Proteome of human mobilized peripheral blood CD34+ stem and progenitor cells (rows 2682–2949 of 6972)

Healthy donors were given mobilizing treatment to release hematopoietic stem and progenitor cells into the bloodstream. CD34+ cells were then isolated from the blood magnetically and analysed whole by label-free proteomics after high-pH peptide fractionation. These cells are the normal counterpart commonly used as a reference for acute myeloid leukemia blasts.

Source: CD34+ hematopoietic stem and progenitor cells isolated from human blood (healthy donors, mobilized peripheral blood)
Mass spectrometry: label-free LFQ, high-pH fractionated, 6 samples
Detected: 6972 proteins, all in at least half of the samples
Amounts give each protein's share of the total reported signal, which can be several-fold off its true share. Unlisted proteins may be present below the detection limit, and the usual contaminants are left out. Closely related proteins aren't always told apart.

rank	symbol	name	share (ppm)
2682	LACTB	Serine beta-lactamase-like protein LACTB, mitochondrial	47
2683	VPS53	Vacuolar protein sorting-associated protein 53 homolog	47
2684	NELFE	Negative elongation factor E	47
2685	TBCE	Tubulin-specific chaperone E	47
2686	METTL13	eEF1A lysine and N-terminal methyltransferase	47
2687	SMAD2	Mothers against decapentaplegic homolog 2	47
2688	PDXP	Chronophin	47
2689	SIRPA	Tyrosine-protein phosphatase non-receptor type substrate 1	47
2690	ZNF384	Zinc finger protein 384	47
2691	DCAF7	DDB1- and CUL4-associated factor 7	47
2692	TBK1	Serine/threonine-protein kinase TBK1	47
2693	ZNF609	Zinc finger protein 609	47
2694	ASAP1	Arf-GAP with SH3 domain, ANK repeat and PH domain-containing protein 1	47
2695	GGA1	ADP-ribosylation factor-binding protein GGA1	47
2696	AASDHPPT	L-aminoadipate-semialdehyde dehydrogenase-phosphopantetheinyl transferase	47
2697	ERAP2	Endoplasmic reticulum aminopeptidase 2	47
2698	LPP	Lipoma-preferred partner	47
2699	ARL3	ADP-ribosylation factor-like protein 3	47
2700	PFDN4	Prefoldin subunit 4	46
2701	AKAP8L	A-kinase anchor protein 8-like	46
2702	MGA	MAX gene-associated protein	46
2703	SDF2L1	Stromal cell-derived factor 2-like protein 1	46
2704	HTRA2	Serine protease HTRA2, mitochondrial	46
2705	SETD2	Histone-lysine N-methyltransferase SETD2	46
2706	DHX29	ATP-dependent RNA helicase DHX29	46
2707	AARSD1	Alanyl-tRNA editing protein Aarsd1	46
2708	TRIP4	Activating signal cointegrator 1	46
2709	TCEAL3	Transcription elongation factor A protein-like 3	46
2710	STX4	Syntaxin-4	46
2711	PWP1	Periodic tryptophan protein 1 homolog	46
2712	P3H1	Prolyl 3-hydroxylase 1	46
2713	RHOT2	Mitochondrial Rho GTPase 2	46
2714	RPP30	Ribonuclease P protein subunit p30	46
2715	RPRD1A	Regulation of nuclear pre-mRNA domain-containing protein 1A	46
2716	GOLPH3	Golgi phosphoprotein 3	46
2717	SCAF8	SR-related and CTD-associated factor 8	46
2718	CHMP1A	Charged multivesicular body protein 1a	46
2719	TRMT1L	tRNA (guanine(27)-N(2))-dimethyltransferase	46
2720	KIAA1143	Uncharacterized protein KIAA1143	46
2721	NPM3	Nucleoplasmin-3	46
2722	RDH14	Retinol dehydrogenase 14	46
2723	CDK5RAP2	CDK5 regulatory subunit-associated protein 2	46
2724	CERT1	Ceramide transfer protein	46
2725	ANKRD13A	Ankyrin repeat domain-containing protein 13A	46
2726	PAAF1	Proteasomal ATPase-associated factor 1	46
2727	CD36	Platelet glycoprotein 4	46
2728	KIF4A	Chromosome-associated kinesin KIF4A	46
2729	COX7A2L	Cytochrome c oxidase subunit 7A2-like, mitochondrial	46
2730	DHRS7	Dehydrogenase/reductase SDR family member 7	46
2731	MRPS34	Small ribosomal subunit protein mS34	46
2732	DNPH1	5-hydroxymethyl-dUMP N-hydrolase	46
2733	NOSIP	Nitric oxide synthase-interacting protein	46
2734	NUP42	Nucleoporin NUP42	46
2735	SRPK1	SRSF protein kinase 1	46
2736	P4HA1	Prolyl 4-hydroxylase subunit alpha-1	46
2737	RAB27A	Ras-related protein Rab-27A	46
2738	PHF14	PHD finger protein 14	45
2739	GNA13	Guanine nucleotide-binding protein subunit alpha-13	45
2740	MBD1	Methyl-CpG-binding domain protein 1	45
2741	PLBD2	Putative phospholipase B-like 2	45
2742	FAF1	FAS-associated factor 1	45
2743	SLC25A12	Electrogenic aspartate/glutamate antiporter SLC25A12, mitochondrial	45
2744	SMG1	Serine/threonine-protein kinase SMG1	45
2745	TRMT2A	tRNA (uracil-5-)-methyltransferase homolog A	45
2746	LXN	Latexin	45
2747	PI4KA	Phosphatidylinositol 4-kinase alpha	45
2748	BCAT2	Branched-chain-amino-acid aminotransferase, mitochondrial	45
2749	QTRT1	Queuine tRNA-ribosyltransferase catalytic subunit 1	45
2750	MYG1	MYG1 exonuclease	45
2751	NUP54	Nucleoporin p54	45
2752	NUP85	Nuclear pore complex protein Nup85	45
2753	ZCCHC3	Zinc finger CCHC domain-containing protein 3	45
2754	TDP1	Tyrosyl-DNA phosphodiesterase 1	45
2755	XPOT	Exportin-T	45
2756	GFPT1	Glutamine--fructose-6-phosphate aminotransferase [isomerizing] 1	45
2757	DAP3	Small ribosomal subunit protein mS29	45
2758	URI1	Unconventional prefoldin RPB5 interactor 1	45
2759	EXOG	Nuclease EXOG, mitochondrial	45
2760	VPS26B	Vacuolar protein sorting-associated protein 26B	45
2761	EIF4EBP1	Eukaryotic translation initiation factor 4E-binding protein 1	45
2762	BABAM1	BRISC and BRCA1-A complex member 1	45
2763	MRPL13	Large ribosomal subunit protein uL13m	45
2764	HGH1	Protein HGH1 homolog	45
2765	NAGA	Alpha-N-acetylgalactosaminidase	45
2766	PSMF1	Proteasome inhibitor PI31 subunit	45
2767	STX5	Syntaxin-5	45
2768	NOL10	Nucleolar protein 10	45
2769	SMC6	Structural maintenance of chromosomes protein 6	45
2770	BSG	Basigin	45
2771	MYO5A	Unconventional myosin-Va	45
2772	ANAPC7	Anaphase-promoting complex subunit 7	45
2773	PAF1	RNA polymerase II-associated factor 1 homolog	45
2774	ALMS1	Centrosome-associated protein ALMS1	45
2775	MRPS15	Small ribosomal subunit protein uS15m	45
2776	MRPS28	Small ribosomal subunit protein bS1m	44
2777	ZNF830	Zinc finger protein 830	44
2778	DCAF8	DDB1- and CUL4-associated factor 8	44
2779	ACADSB	Short/branched chain specific acyl-CoA dehydrogenase, mitochondrial	44
2780	LARS2	Leucine--tRNA ligase, mitochondrial	44
2781	SF3B6	Splicing factor 3B subunit 6	44
2782	RAB34	Ras-related protein Rab-34	44
2783	ATE1	Arginyl-tRNA--protein transferase 1	44
2784	SCO1	Protein SCO1 homolog, mitochondrial	44
2785	ZFP62	Zinc finger protein 62 homolog	44
2786	ATAD2	ATPase family AAA domain-containing protein 2	44
2787	FCER1G	High affinity immunoglobulin epsilon receptor subunit gamma	44
2788	HMOX2	Heme oxygenase 2	44
2789	DSN1	Kinetochore-associated protein DSN1 homolog	44
2790	ODF2	Outer dense fiber protein 2	44
2791	SCML2	Sex comb on midleg-like protein 2	44
2792	CHMP2A	Charged multivesicular body protein 2a	44
2793	RDH13	Retinol dehydrogenase 13	44
2794	TSG101	Tumor susceptibility gene 101 protein	44
2795	KBTBD11	Kelch repeat and BTB domain-containing protein 11	44
2796	NAA25	N-alpha-acetyltransferase 25, NatB auxiliary subunit	44
2797	RIGI	Antiviral innate immune response receptor RIG-I	44
2798	L2HGDH	L-2-hydroxyglutarate dehydrogenase, mitochondrial	44
2799	EXOC3	Exocyst complex component 3	44
2800	SAMM50	Sorting and assembly machinery component 50 homolog	44
2801	TRAFD1	TRAF-type zinc finger domain-containing protein 1	44
2802	MRPS5	Small ribosomal subunit protein uS5m	44
2803	GSS	Glutathione synthetase	44
2804	INPPL1	Phosphatidylinositol 3,4,5-trisphosphate 5-phosphatase 2	44
2805	AATF	Protein AATF	44
2806	VPS36	Vacuolar protein-sorting-associated protein 36	43
2807	DIPK2A	Divergent protein kinase domain 2A	43
2808	TMED9	Transmembrane emp24 domain-containing protein 9	43
2809	EIF4G3	Eukaryotic translation initiation factor 4 gamma 3	43
2810	RBX1	E3 ubiquitin-protein ligase RBX1	43
2811	ABCB1	ATP-dependent translocase ABCB1	43
2812	SAP30L	Histone deacetylase complex subunit SAP30L	43
2813	VPS33A	Vacuolar protein sorting-associated protein 33A	43
2814	TNPO3	Transportin-3	43
2815	LMAN2	Vesicular integral-membrane protein VIP36	43
2816	PIK3R4	Phosphoinositide 3-kinase regulatory subunit 4	43
2817	ARPP19	cAMP-regulated phosphoprotein 19	43
2818	ZMPSTE24	CAAX prenyl protease 1 homolog	43
2819	COIL	Coilin	43
2820	IFI35	Interferon-induced 35 kDa protein	43
2821	RHOT1	Mitochondrial Rho GTPase 1	43
2822	PPP1R14B	Protein phosphatase 1 regulatory subunit 14B	43
2823	NOL9	Polynucleotide 5'-hydroxyl-kinase NOL9	43
2824	NSUN5	28S rRNA (cytosine-C(5))-methyltransferase	43
2825	RAPGEF6	Rap guanine nucleotide exchange factor 6	43
2826	SCAF1	Splicing factor, arginine/serine-rich 19	43
2827	PNISR	Arginine/serine-rich protein PNISR	43
2828	PIK3CG	Phosphatidylinositol 4,5-bisphosphate 3-kinase catalytic subunit gamma isoform	43
2829	IPO4	Importin-4	43
2830	PELO	Protein pelota homolog	43
2831	RGS14	Regulator of G-protein signaling 14	43
2832	ARID4B	AT-rich interactive domain-containing protein 4B	43
2833	KAT6A	Histone acetyltransferase KAT6A	43
2834	LAMP2	Lysosome-associated membrane glycoprotein 2	43
2835	RBM5	RNA-binding protein 5	43
2836	LGALS3	Galectin-3	43
2837	ARL6IP4	ADP-ribosylation factor-like protein 6-interacting protein 4	43
2838	RAB35	Ras-related protein Rab-35	43
2839	DUSP23	Dual specificity protein phosphatase 23	43
2840	TIA1	Cytotoxic granule associated RNA binding protein TIA1	43
2841	UPF3B	Regulator of nonsense transcripts 3B	43
2842	ZNF687	Zinc finger protein 687	43
2843	EIF2AK4	eIF-2-alpha kinase GCN2	42
2844	NUMB	Protein numb homolog	42
2845	ERCC5	DNA excision repair protein ERCC-5	42
2846	ADA2	Adenosine deaminase 2	42
2847	HIRIP3	HIRA-interacting protein 3	42
2848	OXR1	Oxidation resistance protein 1	42
2849	PHC2	Polyhomeotic-like protein 2	42
2850	UBE4A	Ubiquitin conjugation factor E4 A	42
2851	PTPRJ	Receptor-type tyrosine-protein phosphatase eta	42
2852	MT2A	Metallothionein-2	42
2853	NEMF	Ribosome quality control complex subunit NEMF	42
2854	HDAC7	Histone deacetylase 7	42
2855	H6PD	GDH/6PGL endoplasmic bifunctional protein	42
2856	IRAK4	Interleukin-1 receptor-associated kinase 4	42
2857	NCLN	BOS complex subunit NCLN	42
2858	NFS1	Cysteine desulfurase	42
2859	SDR39U1	Epimerase family protein SDR39U1	42
2860	MRPL2	Large ribosomal subunit protein uL2m	42
2861	CERS2	Ceramide synthase 2	42
2862	TEX10	Testis-expressed protein 10	42
2863	SBF1	Myotubularin-related protein 5	42
2864	CARMIL2	Capping protein, Arp2/3 and myosin-I linker protein 2	42
2865	SUZ12	Polycomb protein SUZ12	42
2866	POFUT1	GDP-fucose protein O-fucosyltransferase 1	42
2867	NEDD1	Protein NEDD1	42
2868	RING1	E3 ubiquitin-protein ligase RING1	42
2869	RALB	Ras-related protein Ral-B	42
2870	AFTPH	Aftiphilin	42
2871	POLA1	DNA polymerase alpha catalytic subunit	42
2872	NGLY1	Peptide-N(4)-(N-acetyl-beta-glucosaminyl)asparagine amidase	42
2873	PDP1	[Pyruvate dehydrogenase [acetyl-transferring]]-phosphatase 1, mitochondrial	41
2874	WDR46	WD repeat-containing protein 46	41
2875	DNAAF10	Dynein axonemal assembly factor 10	41
2876	APIP	Methylthioribulose-1-phosphate dehydratase	41
2877	ZFC3H1	Zinc finger C3H1 domain-containing protein	41
2878	TCF12	Transcription factor 12	41
2879	MBD3	Methyl-CpG-binding domain protein 3	41
2880	ERI3	ERI1 exoribonuclease 3	41
2881	SNF8	Vacuolar-sorting protein SNF8	41
2882	KLC4	Kinesin light chain 4	41
2883	MAPK3	Mitogen-activated protein kinase 3	41
2884	VPS25	Vacuolar protein-sorting-associated protein 25	41
2885	UBE2Z	Ubiquitin-conjugating enzyme E2 Z	41
2886	DAP	Death-associated protein 1	41
2887	NDUFA13	NADH dehydrogenase [ubiquinone] 1 alpha subcomplex subunit 13	41
2888	UAP1L1	UDP-N-acetylhexosamine pyrophosphorylase-like protein 1	41
2889	EIF2B2	Translation initiation factor eIF2B subunit beta	41
2890	ZEB2	Zinc finger E-box-binding homeobox 2	41
2891	USP19	Ubiquitin carboxyl-terminal hydrolase 19	41
2892	DDX51	ATP-dependent RNA helicase DDX51	41
2893	USE1	Vesicle transport protein USE1	41
2894	NCAPG	Condensin complex subunit 3	41
2895	RMDN1	Regulator of microtubule dynamics protein 1	41
2896	COQ9	Ubiquinone biosynthesis protein COQ9, mitochondrial	41
2897	TRIM65	E3 ubiquitin-protein ligase TRIM65	41
2898	TPRKB	EKC/KEOPS complex subunit TPRKB	41
2899	CXXC1	CXXC-type zinc finger protein 1	41
2900	NDUFS4	NADH dehydrogenase [ubiquinone] iron-sulfur protein 4, mitochondrial	40
2901	ATM	Serine-protein kinase ATM	40
2902	STOM	Stomatin	40
2903	UHRF1	E3 ubiquitin-protein ligase UHRF1	40
2904	H2BC26	Histone H2B type 3-B	40
2905	TIMM10	Mitochondrial import inner membrane translocase subunit Tim10	40
2906	NCF1/NCF1B/NCF1C	Neutrophil cytosol factor 1	40
2907	UBL4A	Ubiquitin-like protein 4A	40
2908	UAP1	UDP-N-acetylhexosamine pyrophosphorylase	40
2909	FAM50A	Protein FAM50A	40
2910	UTP6	U3 small nucleolar RNA-associated protein 6 homolog	40
2911	TANK	TRAF family member-associated NF-kappa-B activator	40
2912	VPS28	Vacuolar protein sorting-associated protein 28 homolog	40
2913	GK/GK3	Glycerol kinase	40
2914	EXOSC7	Exosome complex component RRP42	40
2915	IGBP1	Immunoglobulin-binding protein 1	40
2916	TBRG4	FAST kinase domain-containing protein 4	40
2917	ADO	2-aminoethanethiol dioxygenase	40
2918	NIBAN2	Protein Niban 2	40
2919	TRMT61A	tRNA (adenine(58)-N(1))-methyltransferase catalytic subunit TRMT61A	40
2920	KAT8	Histone acetyltransferase KAT8	40
2921	GABPA	GA-binding protein alpha chain	40
2922	GTF3C5	General transcription factor 3C polypeptide 5	40
2923	SIRT5	NAD-dependent protein deacylase sirtuin-5, mitochondrial	40
2924	SCYL2	SCY1-like protein 2	40
2925	UHRF2	E3 ubiquitin-protein ligase UHRF2	40
2926	LSM8	U6 snRNA-associated Sm-like protein LSm8	40
2927	CHD8	Chromodomain-helicase-DNA-binding protein 8	40
2928	DCUN1D1	DCN1-like protein 1	40
2929	DYNLL2	Dynein light chain 2, cytoplasmic	40
2930	LRWD1	Leucine-rich repeat and WD repeat-containing protein 1	40
2931	OAT	Ornithine aminotransferase, mitochondrial	40
2932	IWS1	Protein IWS1 homolog	40
2933	RNF114	E3 ubiquitin-protein ligase RNF114	40
2934	QNG1	Queuosine 5'-phosphate N-glycosylase/hydrolase	40
2935	NOC4L	Nucleolar complex protein 4 homolog	40
2936	DST	Dystonin	40
2937	HAAO	3-hydroxyanthranilate 3,4-dioxygenase	40
2938	ZNF148	Zinc finger protein 148	40
2939	DAXX	Death domain-associated protein 6	40
2940	SP1	Transcription factor Sp1	40
2941	SERF2	Small EDRK-rich factor 2	39
2942	SDSL	Serine dehydratase-like	39
2943	CIZ1	Cip1-interacting zinc finger protein	39
2944	RABEP2	Rab GTPase-binding effector protein 2	39
2945	PHKB	Phosphorylase b kinase regulatory subunit beta	39
2946	INTS11	Integrator complex subunit 11	39
2947	VAV3	Guanine nucleotide exchange factor VAV3	39
2948	PRPF38B	Pre-mRNA-splicing factor 38B	39
2949	LENG8	Leukocyte receptor cluster member 8	39